TG 18:1_38:0

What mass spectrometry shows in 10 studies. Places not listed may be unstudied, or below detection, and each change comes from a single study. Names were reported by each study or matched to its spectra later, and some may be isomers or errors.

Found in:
• blood plasma (Homo sapiens) [3 studies]
• blood serum (Homo sapiens) [1 study]
• umbilical cord blood plasma (Homo sapiens) [1 study]
• MCF-7 cells (Homo sapiens) [1 study]
• T-47D cells (Homo sapiens) [1 study]
• A549 cells (Homo sapiens) [1 study]
• bone marrow-derived macrophages (Mus musculus) [1 study]
• liver (Mus musculus) [1 study]
• white adipose tissue (Myotis lucifugus) [1 study]

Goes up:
• acetylated LDL preload vs untreated [bone marrow-derived macrophages from male C57BL/6J mice]: 4.5× (n=4)
• TLR2 ligand (48 h) vs untreated [bone marrow-derived macrophages from male C57BL/6J mice]: 1.7× (n=4)
• TLR3 ligand (48 h) vs untreated [bone marrow-derived macrophages from male C57BL/6J mice]: 22× (n=4)
• TLR4 ligand (48 h) vs untreated [bone marrow-derived macrophages from male C57BL/6J mice]: 30× (n=4); this study has 5 more such comparisons
• TLR3 ligand (24 h) vs untreated [bone marrow-derived macrophages differentiated in culture from C57BL/6J mice]: 3.3× (n=4)
• TLR4 ligand (24 h) vs untreated [bone marrow-derived macrophages differentiated in culture from C57BL/6J mice]: 3.7× (n=4)
• TLR2 ligand (48 h) vs untreated [bone marrow-derived macrophages differentiated in culture from C57BL/6J mice]: 1.9× (n=4)
• TLR3 ligand (48 h) vs untreated [bone marrow-derived macrophages differentiated in culture from C57BL/6J mice]: 14× (n=4); this study has 3 more such comparisons
• TLR2 ligand (48 h) vs untreated [bone marrow-derived macrophages from C57BL/6J mice]: 2.6× (n=4)
• TLR3 ligand (48 h) vs untreated [bone marrow-derived macrophages from C57BL/6J mice]: 34× (n=4)
• TLR4 ligand (48 h) vs untreated [bone marrow-derived macrophages from C57BL/6J mice]: 16× (n=4)
• TLR7 ligand (48 h) vs untreated [bone marrow-derived macrophages from C57BL/6J mice]: 9.4× (n=4); this study has 2 more such comparisons
• interferon-gamma vs untreated [bone marrow-derived macrophages from C57BL/6J mice, wild-type]: 2.1× (n=4)
• TLR3 ligand vs untreated [bone marrow-derived macrophages from C57BL/6J mice, wild-type]: 12× (n=4)
• TLR4 ligand vs untreated [bone marrow-derived macrophages from C57BL/6J mice, wild-type]: 6× (n=4)
• TLR4 ligand plus interferon-gamma vs untreated [bone marrow-derived macrophages from C57BL/6J mice, wild-type]: 8.9× (n=4); this study has 3 more such comparisons
• giredestrant (1 nM, 7 days) vs DMSO [human MCF-7 breast cancer cells]: 1.8× (n=4)
• palbociclib (200 nM, 7 days) vs DMSO [human MCF-7 breast cancer cells]: 2.6× (n=4)
• giredestrant plus palbociclib (7 days) vs DMSO [human MCF-7 breast cancer cells]: 5.8× (n=4)

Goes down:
• giredestrant (1 nM, 7 days) vs DMSO [human T-47D breast cancer cells]: 2.3× (n=4)
• palbociclib (200 nM, 7 days) vs DMSO [human T-47D breast cancer cells]: 1.6× (n=4)
• giredestrant plus palbociclib (7 days) vs DMSO [human T-47D breast cancer cells]: 3.7× (n=4)